# SLC8A1 Sodium/calcium exchanger 1 in Homo sapiens [P32418]

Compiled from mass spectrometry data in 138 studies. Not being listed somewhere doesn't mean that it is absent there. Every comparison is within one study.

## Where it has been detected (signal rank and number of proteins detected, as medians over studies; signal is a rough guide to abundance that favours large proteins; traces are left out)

  cardiac organoids | #210 of 5200 (2 studies, 160 to 260)
  right ventricle myocardium | #260 of 2600 (1 study)
  iPSC-derived cardiomyocytes | #440 of 6000 (7 studies, 160 to 4800)
  cardiac microtissue | #330 of 3300 (1 study)
  stem cell-derived cardiomyocyte aggregates | #430 of 4000 (1 study)
  iPSC-derived cortical neurons | #560 of 4600 (1 study)
  prefrontal cortex | #760 of 8500 (1 study)
  left ventricle | #680 of 5000 (5 studies, 650 to 960)
  iPSC-derived cardioids | #650 of 4600 (1 study)
  heart left ventricle | #660 of 3100 (5 studies, 420 to 1100)
  white matter | #1000 of 6900 (1 study)
  interventricular septum | #960 of 5400 (1 study)
  left atrial appendage | #640 of 2200 (1 study)
  heart | #810 of 3500 (4 studies, 510 to 870)
  hippocampal graft (Homo sapiens with Mus musculus) | #1200 of 7600 (1 study)
  iPSC-derived cardiac cells | #1200 of 6800 (1 study)
  right atrial appendage | #910 of 3900 (1 study)
  right atrium | #1100 of 5200 (2 studies, 1000 to 1200)
  myocardium | #870 of 2800 (1 study)
  left atrium | #1200 of 5300 (1 study)
  skull bone marrow | #1100 of 4300 (1 study)
  temporal cortex | #1200 of 4800 (2 studies, 1000 to 1300)
  olfactory bulb | #1000 of 3300 (1 study)
  premotor cortex | #1100 of 3700 (1 study)
  cerebral cortex | #1400 of 5500 (5 studies, 1100 to 1400)
  hippocampus | #1200 of 4100 (4 studies, 740 to 1400)
  CA1 region of hippocampus | #1400 of 5300 (1 study)
  sensorimotor cortex | #1100 of 3200 (1 study)
  left ventricle myocardium | #1100 of 2700 (2 studies, 180 to 2000)
  entorhinal cortex | #1400 of 4800 (1 study)
  occipital cortex | #1400 of 3800 (1 study)
  substantia nigra | #1700 of 5000 (2 studies, 1400 to 1900)
  cortical organoids | #1800 of 6100 (1 study)
  middle temporal gyrus | #1400 of 3200 (1 study)
  MRC-5 cells (Homo sapiens with Simian adenovirus Y25 with Severe acute respiratory syndrome coronavirus 2) | #1800 of 5900 (1 study)
  mesangial cells | #2100 of 6800 (1 study)
  perirhinal cortex | #1700 of 4900 (1 study)
  MRC-5 cells | #2000 of 5900 (1 study)
  brainstem | #1700 of 4000 (1 study)
  dorsolateral prefrontal cortex | #1400 of 2800 (1 study)
  cerebellum | #1600 of 3700 (3 studies, 1100 to 1800)
  kidney tubules | #2000 of 5000 (1 study)
  Purkinje cells | #1700 of 3400 (1 study)
  iPSC-derived dopaminergic neurons | #2800 of 8800 (1 study)
  iPSC-derived microglia | #2500 of 6700 (2 studies, 2200 to 2800)
  frontal cortex | #2300 of 5500 (2 studies, 1200 to 3300)
  myotubes | #2300 of 4800 (1 study)
  brain | #2500 of 5700 (2 studies, 2000 to 3100)
  mitral valve | #1800 of 3000 (1 study)
  parietal cortex | #2100 of 3700 (1 study)
  fibroblasts | #2500 of 4900 (2 studies, 1400 to 3700)
  iPSC-derived neurons | #3200 of 7500 (2 studies, 2900 to 3400)
  iPSC-derived astrocytes | #3000 of 6800 (3 studies, 2300 to 4600)
  induced neurons | #3300 of 8000 (2 studies, 2800 to 3700)
  colon submucosa/wall | #2000 of 3000 (1 study)
  dermal fibroblasts | #2900 of 5800 (2 studies, 1900 to 3900)
  BT-549 cells | #3500 of 7500 (1 study)
  dentate gyrus | #2900 of 4900 (1 study)
  cardiac fibroblasts | #2600 of 3900 (1 study)
  fibroblasts (Homo sapiens with Murine respirovirus) | #3600 of 7300 (1 study)
  iPSC-derived macrophages | #4100 of 9100 (1 study)
  kidney | #3600 of 6400 (1 study)
  iPSC-derived neural cells | #4100 of 8300 (1 study)
  midbrain organoids | #3600 of 6300 (1 study)
  COR-L24 cells | #4400 of 8500 (1 study)
  kidney tubular epithelial cells | #4700 of 9200 (1 study)
  microglia | #4200 of 7200 (1 study)
  bone marrow mesenchymal stem cells | #4200 of 7100 (1 study)
  foreskin fibroblasts | #4800 of 9000 (1 study)
  HFF-1 cells | #4400 of 7200 (2 studies, 3700 to 5100)
  KYSE-270 cells | #4700 of 8300 (1 study)
  HFFF-TERT fibroblasts (Homo sapiens with Vaccinia virus) | #4300 of 6900 (2 studies, 4100 to 4600)
  D283 Med cells | #5100 of 9600 (1 study)
  HFFF-TERT fibroblasts (Homo sapiens with Human betaherpesvirus 5) | #4100 of 6200 (1 study)
  medulloblastoma | #4900 of 8200 (1 study)
  kidney tubulointerstitium | #4500 of 6800 (1 study)
  medulloblastoma tumor | #5000 of 8300 (1 study)
  synovial membrane | #4600 of 7000 (1 study)
  proximal tubular epithelial cells | #4400 of 6400 (1 study)
  cerebral organoids | #4600 of 6900 (2 studies, 4200 to 5100)
  A-498 cells | #4900 of 7400 (1 study)
  SaOS-2 cells | #4800 of 7000 (1 study)
  Merkel cell carcinoma xenograft tumor (Homo sapiens with Mus musculus) | #6600 of 11000 (1 study)
  KCNR cells | #6000 of 8700 (1 study)
  embryoid bodies | #6200 of 8900 (1 study)

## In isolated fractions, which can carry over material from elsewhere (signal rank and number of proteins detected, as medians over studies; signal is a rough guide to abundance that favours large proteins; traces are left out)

  BJAB cells, cell surface | #160 of 940 (1 study)
  SUP-B15 cells, cell surface | #270 of 2300 (1 study)
  HFFF-TERT fibroblasts, cell surface | #250 of 1900 (2 studies, 230 to 280)
  pancreatic stellate cells, cell surface | #290 of 1800 (1 study)
  SEM cells, cell surface | #350 of 2400 (1 study)
  cerebral cortex, synaptoneurosomes | #560 of 5400 (1 study)
  angular gyrus, sarkosyl-insoluble fraction | #920 of 7500 (1 study)
  angular gyrus, Sarkosyl-soluble fraction | #800 of 4000 (1 study)
  brain white matter, myelin | #980 of 4600 (1 study)
  hippocampus, RIPA buffer extract | #1000 of 4200 (1 study)
  white matter, extracellular vesicles | #950 of 3500 (1 study)

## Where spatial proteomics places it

  plasma membrane | fibroblasts, SGBS preadipocytes, iNeurons

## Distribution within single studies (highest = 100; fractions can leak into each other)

  BT-549 cells 100, HCC1937 cells 48, MCF7 cells 23, HCC1569 cells 19, down to HCC1954 cells 15
  MDA-MB-157 cells 100, HCC38 cells 94, SUM149PT cells 46, HCC1143 cells 38, down to BT-20 cells 27
  foreskin fibroblasts 100, embryoid bodies 35, embryonic stem cells 27
  foreskin fibroblasts 100, embryoid bodies 48, embryonic stem cells 15
  SUP-B15 cells cell surface 100, SEM cells cell surface 85, REH cells cell surface 24, RS4;11 cells cell surface 16, down to EBV B lymphoblastoid cells cell surface 1
  NALM-16 cells 100, MHH-CALL-2 cells 79, RCH-ACV cells 78, DND-41 cells 66, down to BE-13 cells 7
  COR-L24 cells 100, KYSE-270 cells 76, TT cells 12
  astrocytes membranes 100, GIN8 cells membranes 30

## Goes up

  TGS1 knockdown vs control shRNA — human acute myeloid leukaemia cells — 1.6× (n=3)
  cortical organoids (IDMA medium) vs undifferentiated iPSCs — 10-week cortical organoids differentiated from human induced pluripotent stem cells vs human induced pluripotent stem cells (UCLiOO017-A-1 line) — quantified only in IDMA organoid (n=3)
  cortical organoids (BrainPhys medium) vs undifferentiated iPSCs — 10-week cortical organoids differentiated from human induced pluripotent stem cells vs human induced pluripotent stem cells (UCLiOO017-A-1 line) — quantified only in BrainPhys organoid (n=3)
  embryoid body differentiation vs undifferentiated stem cells — embryoid bodies differentiated from human HS980 embryonic stem cells vs human HS980 embryonic stem cells — 3.1× (n=3)
  MVA infection (8 h) vs mock-infected — human HFFF-TERT telomerase-immortalised foreskin fibroblasts — 1.6× (n=2)
  MVA infection (12 h) vs mock-infected — human HFFF-TERT telomerase-immortalised foreskin fibroblasts — 1.5× (n=2)
  Ngn2-induced neurons (18 days) vs hiPSCs — human hiPSC-derived Ngn2-induced neurons vs human hiPSCs — 9.3× (n=2)
  day 10 vs day 0 of neuronal differentiation — H9 human embryonic stem cells differentiating into induced neurons by NGN2 induction — 1.4× (n=2)
  day 12 vs day 0 of neuronal differentiation — H9 human embryonic stem cells differentiating into induced neurons by NGN2 induction — 1.7× (n=2)
  day 7 of neuronal induction vs undifferentiated iPSCs — human iPSC-derived cells carrying doxycycline-inducible NGN2, cultured feeder-free — 7× (n=3)
  day 14 of neuronal induction vs undifferentiated iPSCs — human iPSC-derived cells carrying doxycycline-inducible NGN2, cultured feeder-free — 25× (n=3)
  day 60 vs day 5 of maturation, wild type — human iPSC-derived cardiomyocytes — 5.9× (n=3)
  day 60 vs day 5 of maturation, cTnC D65A mutant — human iPSC-derived cardiomyocytes — 14× (n=3)
  day 17 of differentiation vs day 0 — human induced pluripotent stem cells differentiated into keratinocytes in culture — quantified only in Day 17 (n=5)
  day 10 of neuronal differentiation vs undifferentiated iPSCs — human KOLF2.1J iPSCs differentiated into neurons in culture — 3.8× (n=5)
  day 14 of neuronal differentiation vs undifferentiated iPSCs — human KOLF2.1J iPSCs differentiated into neurons in culture — 25× (n=5)
  day 21 of neuronal differentiation vs undifferentiated iPSCs — human KOLF2.1J iPSCs differentiated into neurons in culture — 41× (n=5)
  day 28 of neuronal differentiation vs undifferentiated iPSCs — human KOLF2.1J iPSCs differentiated into neurons in culture — 67× (n=5)
  erdafitinib-resistant vs parental — human JMSU1 bladder cancer cells — 2.6× (n=3)
  differentiation for 10 days vs undifferentiated, wild type — human SH-SY5Y neuroblastoma cells — 1.8× (n=3)
  DOT1L inhibitor vs DMSO — human SU-DHL-6 diffuse large B cell lymphoma cells — 1.8× (n=4)
  EZH2 inhibitor vs DMSO — human SU-DHL-6 diffuse large B cell lymphoma cells — 1.8× (n=4)
  DOT1L inhibitor plus EZH2 inhibitor vs DMSO — human SU-DHL-6 diffuse large B cell lymphoma cells — 3× (n=4)
  day 60 vs day 40 — intact dorsal forebrain-enriched telencephalic organoids grown from human H9 embryonic stem cells — 1.3× (n=3)
  day 90 vs day 60 — intact dorsal forebrain-enriched telencephalic organoids grown from human H9 embryonic stem cells — 1.8× (n=3)
  CKD stage 5 vs healthy controls — urine of adult people — 3.8× (n=6)

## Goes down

  osteogenic induction for 14 days vs growth medium (day 0), mock control cells — human ASC/TERT1 adipose-derived mesenchymal stem cells carrying an empty vector — 1.9× (n=3)
  conversion into adipocyte-like cells vs non-converted fibroblasts — normal human dermal fibroblasts cultured in vitro — quantified only in Fibroblasts (n=6)
  miR-34a vs negative control siRNA — human HEK293T cells — 1.3× (n=5)
  HCMV infection (72 h) vs mock, in wild-type cells — human HFF-1 foreskin fibroblasts — 2.9× (n=4)
  iPSC 201B7 vs parental dermal fibroblasts — human induced pluripotent stem cells 201B7 vs human dermal fibroblasts HDF1388 in culture — quantified only in Fibroblasts (n=3)
  IGF1 supplementation vs none, day 8 of differentiation — primary human myotubes differentiated in culture from skeletal muscle myoblasts in serum-free medium — 1.6× (n=4)
  day 10 vs day 1 of differentiation, with IGF1 — primary human myotubes differentiated in culture from skeletal muscle myoblasts in serum-free medium — 1.6× (n=4)

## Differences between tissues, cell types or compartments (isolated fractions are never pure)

  isolated cerebral vessels vs bulk cortical tissue — cortical brain tissue of healthy adult humans — 4.7× lower (n=4)
  foreskin fibroblasts vs H9 embryonic stem cells — Homo sapiens — 3.6× higher (n=3)
  foreskin fibroblasts vs HS980 embryonic stem cells — Homo sapiens — 6.4× higher (n=3)
  RS4;11 B-ALL cells vs EBV B lymphoblastoid cells — Homo sapiens cell surface — 21× higher (n=3)
  extracellular vesicles vs whole cell lysate — Homo sapiens trophectoderm stem cells — quantified only in EVs (n=6)
  white matter vs cortex in control brain — laser-microdissected formalin-fixed post-mortem human brain tissue — 4.5× lower (n=3)

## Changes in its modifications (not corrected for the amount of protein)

  K286 ubiquitylation (GlyGly on lysine) (P32418): atrial fibrillation vs sinus rhythm — left atrial appendage tissue of patients undergoing cardiac valve surgery — 1.6× higher (n=3)
  K638 ubiquitylation (GlyGly on lysine) (P32418): atrial fibrillation vs sinus rhythm — left atrial appendage tissue of patients undergoing cardiac valve surgery — 1.8× higher (n=3)
  S392 phosphorylation (P32418): 10% serum (10 min) vs untreated — human cardiac myocytes (HCM) in culture — 2× lower (n=4)
  S392 phosphorylation (P32418): 10% serum (10 min) vs untreated — human HaCaT cells — 5.2× lower (n=4)
  S392 phosphorylation (P32418): 10% serum (10 min) vs untreated — human ML-1 cells — 2.4× lower (n=4)
  T398 phosphorylation (P32418): 10% serum (10 min) vs untreated — human cardiac myocytes (HCM) in culture — 42× higher (n=4)